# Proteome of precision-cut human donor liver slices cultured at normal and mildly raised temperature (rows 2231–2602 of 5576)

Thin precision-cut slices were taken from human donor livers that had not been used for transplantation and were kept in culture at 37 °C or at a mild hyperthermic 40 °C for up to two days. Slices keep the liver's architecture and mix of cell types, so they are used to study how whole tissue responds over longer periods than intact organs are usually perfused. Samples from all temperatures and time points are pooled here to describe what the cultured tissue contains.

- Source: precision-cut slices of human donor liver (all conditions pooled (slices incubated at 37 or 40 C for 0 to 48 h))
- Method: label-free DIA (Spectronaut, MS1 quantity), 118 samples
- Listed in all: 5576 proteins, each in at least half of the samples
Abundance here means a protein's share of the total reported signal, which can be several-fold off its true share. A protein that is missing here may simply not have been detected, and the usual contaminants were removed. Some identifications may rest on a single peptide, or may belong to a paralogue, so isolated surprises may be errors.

| Rank | Symbol | Description | Amount (ppm) |
| --- | --- | --- | --- |
| 2231 | STEAP4 | Metalloreductase STEAP4 | 37 |
| 2232 | TMEM30A | Cell cycle control protein 50A | 37 |
| 2233 | DES | Desmin | 37 |
| 2234 | SERPIND1 | Heparin cofactor 2 | 37 |
| 2235 | SUPT6H | Transcription elongation factor SPT6 | 37 |
| 2236 | NAAA | N-acylethanolamine-hydrolyzing acid amidase | 37 |
| 2237 | ALCAM | CD166 antigen | 37 |
| 2238 | F12 | Coagulation factor XII | 37 |
| 2239 | HNRNPA0 | Heterogeneous nuclear ribonucleoprotein A0 | 36 |
| 2240 | NMT1 | Glycylpeptide N-tetradecanoyltransferase 1 | 36 |
| 2241 | CUL4A | Cullin-4A | 36 |
| 2242 | LMF2 | Lipase maturation factor 2 | 36 |
| 2243 | UBE2M | NEDD8-conjugating enzyme Ubc12 | 36 |
| 2244 | FABP3 | Fatty acid-binding protein, heart | 36 |
| 2245 | SCAP | Sterol regulatory element-binding protein cleavage-activating protein | 36 |
| 2246 | FAM3C | Protein FAM3C | 36 |
| 2247 | CYB561D2 | Transmembrane reductase CYB561D2 | 36 |
| 2248 | ZFPL1 | Zinc finger protein-like 1 | 36 |
| 2249 | NDUFAF1 | Complex I intermediate-associated protein 30, mitochondrial | 36 |
| 2250 | SEPTIN10 | Septin-10 | 36 |
| 2251 | UBLCP1 | Ubiquitin-like domain-containing CTD phosphatase 1 | 36 |
| 2252 | LRRC47 | Leucine-rich repeat-containing protein 47 | 36 |
| 2253 | RPL22L1 | Ribosomal protein eL22-like | 36 |
| 2254 | STRN4 | Striatin-4 | 36 |
| 2255 | ADGRL2 | Adhesion G protein-coupled receptor L2 | 36 |
| 2256 | TSPAN4 | Tetraspanin-4 | 36 |
| 2257 | GNB4 | Guanine nucleotide-binding protein subunit beta-4 | 36 |
| 2258 | S100A6 | Protein S100-A6 | 36 |
| 2259 | GSK3B | Glycogen synthase kinase-3 beta | 36 |
| 2260 | PCBP3 | Poly(rC)-binding protein 3 | 36 |
| 2261 | HDHD2 | Haloacid dehalogenase-like hydrolase domain-containing protein 2 | 36 |
| 2262 | TOR1AIP2 | Torsin-1A-interacting protein 2 | 36 |
| 2263 | LIMA1 | LIM domain and actin-binding protein 1 | 36 |
| 2264 | PPP6C | Serine/threonine-protein phosphatase 6 catalytic subunit | 36 |
| 2265 | SEPTIN6 | Septin-6 | 36 |
| 2266 | DERL2 | Derlin-2 | 36 |
| 2267 | VPS26B | Vacuolar protein sorting-associated protein 26B | 36 |
| 2268 | TM9SF1 | Transmembrane 9 superfamily member 1 | 36 |
| 2269 | ANK1 | Ankyrin-1 | 36 |
| 2270 | DCN | Decorin | 36 |
| 2271 | STXBP3 | Syntaxin-binding protein 3 | 36 |
| 2272 | GPR107 | Protein GPR107 | 36 |
| 2273 | ELOC | Elongin-C | 36 |
| 2274 | MGMT | Methylated-DNA--protein-cysteine methyltransferase | 36 |
| 2275 | NHP2 | H/ACA ribonucleoprotein complex subunit 2 | 35 |
| 2276 | KRT7 | Keratin, type II cytoskeletal 7 | 35 |
| 2277 | EPS8L2 | Epidermal growth factor receptor kinase substrate 8-like protein 2 | 35 |
| 2278 | SLC22A3 | Solute carrier family 22 member 3 | 35 |
| 2279 | DCAF8 | DDB1- and CUL4-associated factor 8 | 35 |
| 2280 | PHKA2 | Phosphorylase b kinase regulatory subunit alpha, liver isoform | 35 |
| 2281 | TSN | Translin | 35 |
| 2282 | DMAC1 | Distal membrane-arm assembly complex protein 1 | 35 |
| 2283 | SNX12 | Sorting nexin-12 | 35 |
| 2284 | SEMA5B | Semaphorin-5B | 35 |
| 2285 | TOP2B | DNA topoisomerase 2-beta | 35 |
| 2286 | CNN3 | Calponin-3 | 35 |
| 2287 | FUBP1 | Far upstream element-binding protein 1 | 35 |
| 2288 | RUSF1 | RUS family member 1 | 35 |
| 2289 | SNRPA1 | U2 small nuclear ribonucleoprotein A' | 35 |
| 2290 | DYNC1LI1 | Cytoplasmic dynein 1 light intermediate chain 1 | 35 |
| 2291 | SLC1A4 | Neutral amino acid transporter A | 35 |
| 2292 | IGA2 | Immunoglobulin alpha-2 heavy chain | 35 |
| 2293 | PECAM1 | Platelet endothelial cell adhesion molecule | 35 |
| 2294 | NCEH1 | Neutral cholesterol ester hydrolase 1 | 35 |
| 2295 | ATP5MF | ATP synthase F(0) complex subunit f, mitochondrial | 35 |
| 2296 | DHRS2 | Dehydrogenase/reductase SDR family member 2, mitochondrial | 35 |
| 2297 | TMEM232 | Transmembrane protein 232 | 35 |
| 2298 | SERPINB1 | Leukocyte elastase inhibitor | 35 |
| 2299 | SELENOO | Protein adenylyltransferase SelO, mitochondrial | 35 |
| 2300 | MST1 | Hepatocyte growth factor-like protein | 35 |
| 2301 | MGAT2 | Alpha-1,6-mannosyl-glycoprotein 2-beta-N-acetylglucosaminyltransferase | 35 |
| 2302 | CLPX | ATP-dependent clpX-like chaperone, mitochondrial | 35 |
| 2303 | RPA1 | Replication protein A 70 kDa DNA-binding subunit | 34 |
| 2304 | KRAS | GTPase KRas | 34 |
| 2305 | AGPAT5 | 1-acyl-sn-glycerol-3-phosphate acyltransferase epsilon | 34 |
| 2306 | MAVS | Mitochondrial antiviral-signaling protein | 34 |
| 2307 | UAP1 | UDP-N-acetylhexosamine pyrophosphorylase | 34 |
| 2308 | CSNK2A2 | Casein kinase II subunit alpha' | 34 |
| 2309 | AFF3 | AF4/FMR2 family member 3 | 34 |
| 2310 | CHORDC1 | Cysteine and histidine-rich domain-containing protein 1 | 34 |
| 2311 | GOSR1 | Golgi SNAP receptor complex member 1 | 34 |
| 2312 | SSBP1 | Single-stranded DNA-binding protein, mitochondrial | 34 |
| 2313 | KIAA2013 | Uncharacterized protein KIAA2013 | 34 |
| 2314 | PEX14 | Peroxisomal membrane protein PEX14 | 34 |
| 2315 | ARMCX3 | Armadillo repeat-containing X-linked protein 3 | 34 |
| 2316 | G6PD | Glucose-6-phosphate 1-dehydrogenase | 34 |
| 2317 | RABGGTA | Geranylgeranyl transferase type-2 subunit alpha | 34 |
| 2318 | PRAF2 | PRA1 family protein 2 | 34 |
| 2319 | SHFL | Shiftless antiviral inhibitor of ribosomal frameshifting protein | 34 |
| 2320 | SYNPO2 | Synaptopodin-2 | 34 |
| 2321 | TUBB4A | Tubulin beta-4A chain | 34 |
| 2322 | EIF2AK2 | Interferon-induced, double-stranded RNA-activated protein kinase | 34 |
| 2323 | ZC3HAV1 | Zinc finger CCCH-type antiviral protein 1 | 34 |
| 2324 | APPL1 | DCC-interacting protein 13-alpha | 34 |
| 2325 | ANKHD1 | Ankyrin repeat and KH domain-containing protein 1 | 34 |
| 2326 | SPATS2L | SPATS2-like protein | 34 |
| 2327 | LEMD2 | LEM domain-containing protein 2 | 34 |
| 2328 | ATP6V1C1 | V-type proton ATPase subunit C 1 | 34 |
| 2329 | ADI1 | Acireductone dioxygenase | 34 |
| 2330 | SERPINE1 | Plasminogen activator inhibitor 1 | 34 |
| 2331 | SCFD1 | Sec1 family domain-containing protein 1 | 34 |
| 2332 | BLVRA | Biliverdin reductase A | 34 |
| 2333 | SRP14 | Signal recognition particle 14 kDa protein | 34 |
| 2334 | UBE2K | Ubiquitin-conjugating enzyme E2 K | 34 |
| 2335 | SF3A3 | Splicing factor 3A subunit 3 | 34 |
| 2336 | EIF2B2 | Translation initiation factor eIF2B subunit beta | 33 |
| 2337 | TRMT10C | tRNA methyltransferase 10 homolog C | 33 |
| 2338 | ANXA3 | Annexin A3 | 33 |
| 2339 | USP7 | Ubiquitin carboxyl-terminal hydrolase 7 | 33 |
| 2340 | ELOVL5 | Very long chain fatty acid elongase 5 | 33 |
| 2341 | PFKFB2 | 6-phosphofructo-2-kinase/fructose-2,6-bisphosphatase 2 | 33 |
| 2342 | UFM1 | Ubiquitin-fold modifier 1 | 33 |
| 2343 | SNW1 | SNW domain-containing protein 1 | 33 |
| 2344 | GORASP2 | Golgi reassembly-stacking protein 2 | 33 |
| 2345 | CDNF | Cerebral dopamine neurotrophic factor | 33 |
| 2346 | IDE | Insulin-degrading enzyme | 33 |
| 2347 | HK3 | Hexokinase-3 | 33 |
| 2348 | OGA | Protein O-GlcNAcase | 33 |
| 2349 | COX5A | Cytochrome c oxidase subunit 5A, mitochondrial | 33 |
| 2350 | RDH5 | Retinol dehydrogenase 5 | 33 |
| 2351 | NECAP2 | Adaptin ear-binding coat-associated protein 2 | 33 |
| 2352 | SLC66A2 | Solute carrier family 66 member 2 | 33 |
| 2353 | OPA3 | Optic atrophy 3 protein | 33 |
| 2354 | IPO7 | Importin-7 | 33 |
| 2355 | FAM114A2 | Protein FAM114A2 | 33 |
| 2356 | PPFIBP2 | Liprin-beta-2 | 33 |
| 2357 | NIT1 | Deaminated glutathione amidase | 33 |
| 2358 | MAP7 | Ensconsin | 33 |
| 2359 | SQLE | Squalene monooxygenase | 33 |
| 2360 | SDF4 | 45 kDa calcium-binding protein | 33 |
| 2361 | ZYX | Zyxin | 33 |
| 2362 | GSTM1 | Glutathione S-transferase Mu 1 | 33 |
| 2363 | LGALS3BP | Galectin-3-binding protein | 33 |
| 2364 | TOP1 | DNA topoisomerase 1 | 33 |
| 2365 | ATAD1 | Outer mitochondrial transmembrane helix translocase | 32 |
| 2366 | HK1 | Hexokinase-1 | 32 |
| 2367 | DRG2 | Developmentally-regulated GTP-binding protein 2 | 32 |
| 2368 | ABCB8 | Mitochondrial potassium channel ATP-binding subunit | 32 |
| 2369 | LYN | Tyrosine-protein kinase Lyn | 32 |
| 2370 | MPC1 | Mitochondrial pyruvate carrier 1 | 32 |
| 2371 | SUGCT | Succinyl-CoA:glutarate CoA-transferase | 32 |
| 2372 | RRAGC | Ras-related GTP-binding protein C | 32 |
| 2373 | G3BP1 | Ras GTPase-activating protein-binding protein 1 | 32 |
| 2374 | DNM1L | Dynamin-1-like protein | 32 |
| 2375 | GNA13 | Guanine nucleotide-binding protein subunit alpha-13 | 32 |
| 2376 | SULT1B1 | Sulfotransferase 1B1 | 32 |
| 2377 | GSPT2 | Eukaryotic peptide chain release factor GTP-binding subunit ERF3B | 32 |
| 2378 | PARVA | Alpha-parvin | 32 |
| 2379 | GOLT1A | Vesicle transport protein GOT1A | 32 |
| 2380 | HARS2 | Histidine--tRNA ligase, mitochondrial | 32 |
| 2381 | DKC1 | H/ACA ribonucleoprotein complex subunit DKC1 | 32 |
| 2382 | DARS2 | Aspartate--tRNA ligase, mitochondrial | 32 |
| 2383 | CLINT1 | Clathrin interactor 1 | 32 |
| 2384 | NSFL1C | NSFL1 cofactor p47 | 32 |
| 2385 | HBD | Hemoglobin subunit delta | 32 |
| 2386 | ATP13A1 | Endoplasmic reticulum transmembrane helix translocase | 32 |
| 2387 | SLC26A1 | Sulfate anion transporter 1 | 32 |
| 2388 | CTSL | Procathepsin L | 32 |
| 2389 | AZU1 | Azurocidin | 32 |
| 2390 | EMC6 | ER membrane protein complex subunit 6 | 32 |
| 2391 | ACTN2 | Alpha-actinin-2 | 32 |
| 2392 | ANO1 | Anoctamin-1 | 32 |
| 2393 | DPP7 | Dipeptidyl peptidase 2 | 32 |
| 2394 | NPLOC4 | Nuclear protein localization protein 4 homolog | 32 |
| 2395 | RAP2C | Ras-related protein Rap-2c | 32 |
| 2396 | PDE12 | 2',5'-phosphodiesterase 12 | 32 |
| 2397 | DMD | Dystrophin | 32 |
| 2398 | PNPLA6 | Patatin-like phospholipase domain-containing protein 6 | 32 |
| 2399 | TAPT1 | Transmembrane anterior posterior transformation protein 1 homolog | 32 |
| 2400 | GSDMD | Gasdermin-D | 32 |
| 2401 | DYNLRB2/DYNLRB1 | Dynein light chain roadblock-type 2 | 32 |
| 2402 | UBA5 | Ubiquitin-like modifier-activating enzyme 5 | 32 |
| 2403 | CEPT1 | Choline/ethanolaminephosphotransferase 1 | 31 |
| 2404 | TMSB4X | Thymosin beta-4 | 31 |
| 2405 | USP9Y | Ubiquitin carboxyl-terminal hydrolase 9Y | 31 |
| 2406 | NUCB1 | Nucleobindin-1 | 31 |
| 2407 | HGS | Hepatocyte growth factor-regulated tyrosine kinase substrate | 31 |
| 2408 | LYVE1 | Lymphatic vessel endothelial hyaluronic acid receptor 1 | 31 |
| 2409 | SLC35D1 | Nucleotide sugar transporter SLC35D1 | 31 |
| 2410 | TIMM13 | Mitochondrial import inner membrane translocase subunit Tim13 | 31 |
| 2411 | SLC35B2 | Adenosine 3'-phospho 5'-phosphosulfate transporter 1 | 31 |
| 2412 | ANO10 | Anoctamin-10 | 31 |
| 2413 | PTCD3 | Small ribosomal subunit protein mS39 | 31 |
| 2414 | ITIH2 | Inter-alpha-trypsin inhibitor heavy chain H2 | 31 |
| 2415 | DYNC1I2 | Cytoplasmic dynein 1 intermediate chain 2 | 31 |
| 2416 | B4GALT1 | Beta-1,4-galactosyltransferase 1 | 31 |
| 2417 | HRG | Histidine-rich glycoprotein | 31 |
| 2418 | TRAPPC3 | Trafficking protein particle complex subunit 3 | 31 |
| 2419 | CFHR3 | Complement factor H-related protein 3 | 31 |
| 2420 | IGKC | Immunoglobulin kappa constant | 31 |
| 2421 | YTHDF3/YTHDF1 | YTH domain-containing family protein 3 | 31 |
| 2422 | ERGIC3 | Endoplasmic reticulum-Golgi intermediate compartment protein 3 | 31 |
| 2423 | SLC3A2 | Amino acid transporter heavy chain SLC3A2 | 31 |
| 2424 | MTRES1 | Mitochondrial transcription rescue factor 1 | 31 |
| 2425 | MT-ND4 | NADH-ubiquinone oxidoreductase chain 4 | 31 |
| 2426 | PAFAH1B1 | Platelet-activating factor acetylhydrolase IB subunit beta | 31 |
| 2427 | EGLN1 | Egl nine homolog 1 | 31 |
| 2428 | ESYT2 | Extended synaptotagmin-2 | 31 |
| 2429 | PTPN11 | Tyrosine-protein phosphatase non-receptor type 11 | 31 |
| 2430 | GJB1 | Gap junction beta-1 protein | 31 |
| 2431 | PPP2CA | Serine/threonine-protein phosphatase 2A catalytic subunit alpha isoform | 31 |
| 2432 | CGN | Cingulin | 31 |
| 2433 | LCN2 | Neutrophil gelatinase-associated lipocalin | 31 |
| 2434 | CFAP54 | Cilia- and flagella-associated protein 54 | 31 |
| 2435 | NAPG | Gamma-soluble NSF attachment protein | 31 |
| 2436 | AREL1 | Apoptosis-resistant E3 ubiquitin protein ligase 1 | 31 |
| 2437 | SDF2 | Stromal cell-derived factor 2 | 31 |
| 2438 | CRYAB | Alpha-crystallin B chain | 31 |
| 2439 | IDH3B | Isocitrate dehydrogenase [NAD] subunit beta, mitochondrial | 31 |
| 2440 | ABCB7 | Iron-sulfur clusters transporter ABCB7, mitochondrial | 31 |
| 2441 | DNAJC13 | DnaJ homolog subfamily C member 13 | 31 |
| 2442 | PEX11G | Peroxisomal membrane protein 11C | 31 |
| 2443 | PTGR2 | Prostaglandin reductase 2 | 30 |
| 2444 | KIF13B | Kinesin-like protein KIF13B | 30 |
| 2445 | TOR1AIP1 | Torsin-1A-interacting protein 1 | 30 |
| 2446 | PEF1 | Peflin | 30 |
| 2447 | SERPINF2 | Alpha-2-antiplasmin | 30 |
| 2448 | OGFR | Opioid growth factor receptor | 30 |
| 2449 | HLA-DPA1 | HLA class II histocompatibility antigen, DP alpha 1 chain | 30 |
| 2450 | F7 | Coagulation factor VII | 30 |
| 2451 | ACOX3 | Peroxisomal acyl-coenzyme A oxidase 3 | 30 |
| 2452 | KCTD12 | BTB/POZ domain-containing protein KCTD12 | 30 |
| 2453 | API5 | Apoptosis inhibitor 5 | 30 |
| 2454 | GCAT | 2-amino-3-ketobutyrate coenzyme A ligase, mitochondrial | 30 |
| 2455 | MRPL45 | Large ribosomal subunit protein mL45 | 30 |
| 2456 | RAB4A | Ras-related protein Rab-4A | 30 |
| 2457 | TMEM63B | Mechanosensitive cation channel TMEM63B | 30 |
| 2458 | PIP4P1 | Type 1 phosphatidylinositol 4,5-bisphosphate 4-phosphatase | 30 |
| 2459 | EPB41L2 | Band 4.1-like protein 2 | 30 |
| 2460 | RANGAP1 | Ran GTPase-activating protein 1 | 30 |
| 2461 | NIPSNAP2 | Protein NipSnap homolog 2 | 30 |
| 2462 | PARL | Presenilin-associated rhomboid-like protein, mitochondrial | 30 |
| 2463 | PLXNB2 | Plexin-B2 | 30 |
| 2464 | SLC17A9 | Voltage-gated purine nucleotide uniporter SLC17A9 | 30 |
| 2465 | PCYT1A | Choline-phosphate cytidylyltransferase A | 30 |
| 2466 | AS3MT | Arsenite methyltransferase | 30 |
| 2467 | RAB24 | Ras-related protein Rab-24 | 30 |
| 2468 | PRPF4 | U4/U6 small nuclear ribonucleoprotein Prp4 | 30 |
| 2469 | FERMT3 | Fermitin family homolog 3 | 30 |
| 2470 | PATL1 | Protein PAT1 homolog 1 | 30 |
| 2471 | ADAR | Double-stranded RNA-specific adenosine deaminase | 30 |
| 2472 | TXN2 | Thioredoxin, mitochondrial | 29 |
| 2473 | WDR11 | WD repeat-containing protein 11 | 29 |
| 2474 | BRIX1 | Ribosome biogenesis protein BRX1 homolog | 29 |
| 2475 | CD63 | CD63 antigen | 29 |
| 2476 | ACSL4 | Long-chain-fatty-acid--CoA ligase 4 | 29 |
| 2477 | FOLR2 | Folate receptor beta | 29 |
| 2478 | ABCB10 | ATP-binding cassette sub-family B member 10, mitochondrial | 29 |
| 2479 | GRB2 | Growth factor receptor-bound protein 2 | 29 |
| 2480 | TRIM21 | E3 ubiquitin-protein ligase TRIM21 | 29 |
| 2481 | SEC23B | Protein transport protein Sec23B | 29 |
| 2482 | TIMM9 | Mitochondrial import inner membrane translocase subunit Tim9 | 29 |
| 2483 | YIF1A | Protein YIF1A | 29 |
| 2484 | RBX1 | E3 ubiquitin-protein ligase RBX1 | 29 |
| 2485 | COX7B | Cytochrome c oxidase subunit 7B, mitochondrial | 29 |
| 2486 | ADAM10 | Disintegrin and metalloproteinase domain-containing protein 10 | 29 |
| 2487 | IFIH1 | Interferon-induced helicase C domain-containing protein 1 | 29 |
| 2488 | MRPS28 | Small ribosomal subunit protein bS1m | 29 |
| 2489 | MRPL4 | Large ribosomal subunit protein uL4m | 29 |
| 2490 | DERA | Deoxyribose-phosphate aldolase | 29 |
| 2491 | SKIC8 | Superkiller complex protein 8 | 29 |
| 2492 | EMC8 | ER membrane protein complex subunit 8 | 29 |
| 2493 | INF2 | Inverted formin-2 | 29 |
| 2494 | SMARCC1 | SWI/SNF complex subunit SMARCC1 | 29 |
| 2495 | NUP93 | Nuclear pore complex protein Nup93 | 29 |
| 2496 | FDX1 | Adrenodoxin, mitochondrial | 29 |
| 2497 | NFIA | Nuclear factor 1 A-type | 29 |
| 2498 | TMUB1 | Transmembrane and ubiquitin-like domain-containing protein 1 | 29 |
| 2499 | SRRT | Serrate RNA effector molecule homolog | 29 |
| 2500 | MMGT1 | ER membrane protein complex subunit 5 | 29 |
| 2501 | NCDN | Neurochondrin | 29 |
| 2502 | ATG5 | Autophagy protein 5 | 29 |
| 2503 | EIF2A | Eukaryotic translation initiation factor 2A | 29 |
| 2504 | ADSS2 | Adenylosuccinate synthetase isozyme 2 | 29 |
| 2505 | SLC35C1 | GDP-fucose transporter 1 | 29 |
| 2506 | SNF8 | Vacuolar-sorting protein SNF8 | 29 |
| 2507 | EFHD1 | EF-hand domain-containing protein D1 | 29 |
| 2508 | DHRS7B | Dehydrogenase/reductase SDR family member 7B | 29 |
| 2509 | SLC25A16 | Solute carrier family 25 member 16 | 29 |
| 2510 | WDR77 | Methylosome protein WDR77 | 29 |
| 2511 | HACD2 | Very-long-chain (3R)-3-hydroxyacyl-CoA dehydratase 2 | 29 |
| 2512 | TOM1 | Target of Myb1 membrane trafficking protein | 29 |
| 2513 | NUP210 | Nuclear pore membrane glycoprotein 210 | 28 |
| 2514 | RNASE2 | Non-secretory ribonuclease | 28 |
| 2515 | STAG2 | Cohesin subunit SA-2 | 28 |
| 2516 | PCM1 | Pericentriolar material 1 protein | 28 |
| 2517 | NAA10 | N-alpha-acetyltransferase 10 | 28 |
| 2518 | NUDT16 | U8 snoRNA-decapping enzyme | 28 |
| 2519 | NEU1 | Sialidase-1 | 28 |
| 2520 | PLCD1 | 1-phosphatidylinositol 4,5-bisphosphate phosphodiesterase delta-1 | 28 |
| 2521 | SFXN4 | Sideroflexin-4 | 28 |
| 2522 | RUVBL2 | RuvB-like 2 | 28 |
| 2523 | ACIN1 | Apoptotic chromatin condensation inducer in the nucleus | 28 |
| 2524 | ALAS1 | 5-aminolevulinate synthase, non-specific, mitochondrial | 28 |
| 2525 | ALG12 | Dol-P-Man:Man(7)GlcNAc(2)-PP-Dol alpha-1,6-mannosyltransferase | 28 |
| 2526 | PROS1 | Vitamin K-dependent protein S | 28 |
| 2527 | LTF | Lactotransferrin | 28 |
| 2528 | ELMO1 | Engulfment and cell motility protein 1 | 28 |
| 2529 | GLS | Glutaminase kidney isoform, mitochondrial | 28 |
| 2530 | TNS2 | Tensin-2 | 28 |
| 2531 | PLOD2 | Procollagen-lysine,2-oxoglutarate 5-dioxygenase 2 | 28 |
| 2532 | POGLUT3 | Protein O-glucosyltransferase 3 | 28 |
| 2533 | CLTB | Clathrin light chain B | 28 |
| 2534 | CPN2 | Carboxypeptidase N subunit 2 | 28 |
| 2535 | TIPRL | TIP41-like protein | 28 |
| 2536 | RABGGTB | Geranylgeranyl transferase type-2 subunit beta | 28 |
| 2537 | LRBA | Lipopolysaccharide-responsive and beige-like anchor protein | 28 |
| 2538 | CES3 | Carboxylesterase 3 | 28 |
| 2539 | CSK | Tyrosine-protein kinase CSK | 28 |
| 2540 | SLC18A2 | Synaptic vesicular amine transporter | 28 |
| 2541 | FHL1 | Four and a half LIM domains protein 1 | 28 |
| 2542 | MAN2B1 | Lysosomal alpha-mannosidase | 28 |
| 2543 | BCO2 | Carotenoid-cleaving dioxygenase, mitochondrial | 28 |
| 2544 | TUBA3E | Tubulin alpha-3E chain | 28 |
| 2545 | ERGIC2 | Endoplasmic reticulum-Golgi intermediate compartment protein 2 | 28 |
| 2546 | GHDC | GH3 domain-containing protein | 28 |
| 2547 | C6 | Complement component C6 | 28 |
| 2548 | CORO7 | Coronin-7 | 28 |
| 2549 | ABCB6 | ATP-binding cassette sub-family B member 6 | 28 |
| 2550 | PIAS2 | E3 SUMO-protein ligase PIAS2 | 28 |
| 2551 | MTARC1 | Mitochondrial amidoxime-reducing component 1 | 28 |
| 2552 | CHCHD4 | Mitochondrial intermembrane space import and assembly protein 40 | 28 |
| 2553 | PRKCB | Protein kinase C beta type | 27 |
| 2554 | SYNE2 | Nesprin-2 | 27 |
| 2555 | DPYD | Dihydropyrimidine dehydrogenase [NADP(+)] | 27 |
| 2556 | PML | Protein PML | 27 |
| 2557 | ACTL6A | Actin-like protein 6A | 27 |
| 2558 | MPDZ | Multiple PDZ domain protein | 27 |
| 2559 | RAB6C | Ras-related protein Rab-6C | 27 |
| 2560 | NHLRC2 | NHL repeat-containing protein 2 | 27 |
| 2561 | TNPO2 | Transportin-2 | 27 |
| 2562 | DENR | Density-regulated protein | 27 |
| 2563 | LUC7L2 | Putative RNA-binding protein Luc7-like 2 | 27 |
| 2564 | C2 | Complement C2 | 27 |
| 2565 | PYM1 | Partner of Y14 and mago | 27 |
| 2566 | TNC | Tenascin | 27 |
| 2567 | LAD1 | Ladinin-1 | 27 |
| 2568 | FNDC3B | Fibronectin type III domain-containing protein 3B | 27 |
| 2569 | DCUN1D1 | DCN1-like protein 1 | 27 |
| 2570 | NAA15 | N-alpha-acetyltransferase 15, NatA auxiliary subunit | 27 |
| 2571 | NR1H3 | Oxysterols receptor LXR-alpha | 27 |
| 2572 | HDHD5 | Haloacid dehalogenase-like hydrolase domain-containing 5 | 27 |
| 2573 | TMX4 | Thioredoxin-related transmembrane protein 4 | 27 |
| 2574 | TPD52L2 | Tumor protein D54 | 27 |
| 2575 | COMMD1 | COMM domain-containing protein 1 | 27 |
| 2576 | THBS1 | Thrombospondin-1 | 27 |
| 2577 | SYK | Tyrosine-protein kinase SYK | 27 |
| 2578 | SMARCA5 | SWI/SNF-related matrix-associated actin-dependent regulator of chromatin subfamily A member 5 | 27 |
| 2579 | SH3GLB1 | Endophilin-B1 | 27 |
| 2580 | STX4 | Syntaxin-4 | 27 |
| 2581 | MT-CO1 | Cytochrome c oxidase subunit 1 | 27 |
| 2582 | MAN1A2 | Mannosyl-oligosaccharide 1,2-alpha-mannosidase IB | 27 |
| 2583 | UBR4 | E3 ubiquitin-protein ligase UBR4 | 27 |
| 2584 | COX15 | Heme A synthase COX15 | 27 |
| 2585 | CHD4 | Chromodomain-helicase-DNA-binding protein 4 | 27 |
| 2586 | UCHL5 | Ubiquitin carboxyl-terminal hydrolase isozyme L5 | 27 |
| 2587 | C8B | Complement component C8 beta chain | 27 |
| 2588 | SCRIB | Protein scribble homolog | 27 |
| 2589 | UTP4 | U3 small nucleolar RNA-associated protein 4 homolog | 27 |
| 2590 | RHEB | GTP-binding protein Rheb | 27 |
| 2591 | BUB3 | Mitotic checkpoint protein BUB3 | 27 |
| 2592 | RAE1 | mRNA export factor RAE1 | 27 |
| 2593 | OAS2 | 2'-5'-oligoadenylate synthase 2 | 27 |
| 2594 | TP53RK | EKC/KEOPS complex subunit TP53RK | 27 |
| 2595 | GALK2 | N-acetylgalactosamine kinase | 27 |
| 2596 | ADPRS | ADP-ribosylhydrolase ARH3 | 27 |
| 2597 | AGPAT1 | 1-acyl-sn-glycerol-3-phosphate acyltransferase alpha | 27 |
| 2598 | MRPL19 | Large ribosomal subunit protein bL19m | 27 |
| 2599 | MYBBP1A | Myb-binding protein 1A | 27 |
| 2600 | CYRIB | CYFIP-related Rac1 interactor B | 27 |
| 2601 | CYBC1 | Cytochrome b-245 chaperone 1 | 27 |
| 2602 | MRI1 | Methylthioribose-1-phosphate isomerase | 27 |